MET17, Homocysteine/cysteine synthase in Saccharomyces cerevisiae

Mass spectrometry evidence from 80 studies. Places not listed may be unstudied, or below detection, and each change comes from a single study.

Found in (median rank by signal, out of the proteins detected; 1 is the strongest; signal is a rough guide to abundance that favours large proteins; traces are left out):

cultured cells	rank 130 of 2900 (65 studies, middle half 45 to 230)
yeast bread (Triticum aestivum with Saccharomyces cerevisiae)	rank 120 of 1400 (1 study)
colonies	rank 290 of 2500 (1 study)
meiotic cells	rank 310 of 2600 (1 study)

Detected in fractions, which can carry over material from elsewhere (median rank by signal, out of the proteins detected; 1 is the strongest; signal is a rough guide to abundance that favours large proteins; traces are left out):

cultured cells, cytosol	rank 250 of 2600 (1 study)
cultured cells, soluble fraction	rank 210 of 1800 (3 studies, 200 to 370)
cultured cells, chromatin	rank 420 of 4300 (2 studies, 410 to 420)
cultured cells, mitochondria	rank 530 of 3500 (2 studies, 220 to 830)
cultured cells, ribosomes	rank 490 of 1900 (1 study)
cultured cells, nucleus	rank 660 of 3300 (1 study)
cultured cells, 24,000 g pellet	rank 720 of 3400 (1 study)
cultured cells, insoluble fraction	rank 650 of 2800 (1 study)
cultured cells, 12,000 g pellet	rank 760 of 3600 (1 study)
cultured cells, vacuoles	rank 580 of 2100 (1 study)
cultured cells, 3,000 g pellet	rank 860 of 3900 (1 study)
cultured cells, 1,000 g pellet	rank 880 of 3900 (1 study)
cultured cells, 6,000 g pellet	rank 960 of 4000 (1 study)

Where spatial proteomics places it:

cytosol	yeast cells

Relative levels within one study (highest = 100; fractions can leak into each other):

fractions of cultured cells: 100 kDa filter retentate 100, 50 kDa filter retentate 12
fractions of cultured cells: cytosol 100, 3,000 g pellet 26, 1,000 g pellet 23, 12,000 g pellet 20, down to 78,000 g pellet 6

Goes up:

24 h vs start of fermentation — Saccharomyces cerevisiae yeast cells in beer fermentation — 1.6× (n=2)
tunicamycin (4 h) vs untreated — wild-type Saccharomyces cerevisiae cells grown in SCD medium — 2.9× (n=4)
rpn4 deletion vs wild type, both untreated — wild-type Saccharomyces cerevisiae cells grown in SCD medium — 1.5× (n=4)
tunicamycin (4 h) vs untreated, in rpn4 deletion cells — wild-type Saccharomyces cerevisiae cells grown in SCD medium — 1.8× (n=4)
42 °C for 60 min vs 25 °C, Hsf1-depleted Msn2/4-deleted cells — Saccharomyces cerevisiae cells — 2.7× (n=3)
37 °C for 60 min vs 25 °C, Hsf1-depleted Msn2/4-deleted cells — Saccharomyces cerevisiae cells — 5.7× (n=3)
Hsf1 depletion with Msn2/Msn4 deletion vs wild type, at 37 °C for 60 min — Saccharomyces cerevisiae cells — 8.5× (n=3)
Hsf1 depletion with Msn2/Msn4 deletion vs wild type, at 42 °C for 60 min — Saccharomyces cerevisiae cells — 1.7× (n=3); this study has 3 more such comparisons
desiccated and rehydrated soluble fraction vs total lysate — clarified lysate of Saccharomyces cerevisiae BY4742 cells from log-phase culture — 1.7× (n=3)
2 ug/ml tunicamycin (3 h) vs untreated — whole-cell homogenate of Saccharomyces cerevisiae (strain SSY122) cells grown in SCD medium — 3.1× (n=3)
prior heat shock vs no heat shock, 1 h glucose starvation — haploid Saccharomyces cerevisiae cells grown in SCD medium — 2.5× (n=4)
prior heat shock vs no heat shock, 20 h glucose starvation — haploid Saccharomyces cerevisiae cells grown in SCD medium — 1.8× (n=4)

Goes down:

nitrogen limitation (C/N 30) vs carbon limitation — Saccharomyces cerevisiae chemostat cultures at dilution rate 0.2 per hour — 2× (n=2)
nitrogen limitation (C/N 50) vs carbon limitation — Saccharomyces cerevisiae chemostat cultures at dilution rate 0.2 per hour — 2.3× (n=2)
oleate vs glucose as carbon source — whole cells of Saccharomyces cerevisiae strain BY4741 — 4.1× (n=4)

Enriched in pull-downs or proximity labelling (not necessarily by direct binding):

Taf2-Flag pull-down vs untagged strain — anti-FLAG pull-downs from Saccharomyces cerevisiae cells — quantified only in Taf2 wild type (n=3)

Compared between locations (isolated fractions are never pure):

pellet vs supernatant fraction, unstressed — high-speed sedimentation fractions of cross-linked lysate of Saccharomyces cerevisiae cells expressing Myc-tagged Tpk3 — 27× lower (n=3)

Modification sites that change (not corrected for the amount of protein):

S377 phosphorylation (P06106): nitrogen starvation vs exponential growth, wild type — Saccharomyces cerevisiae wild-type cells grown in synthetic dextrose complete medium — 2.2× higher (n=6)
T359 phosphorylation (P06106): 8 days of starvation vs exponential growth, both untreated — Saccharomyces cerevisiae cells grown in SD medium — quantified only in day 8 untreated (n=3)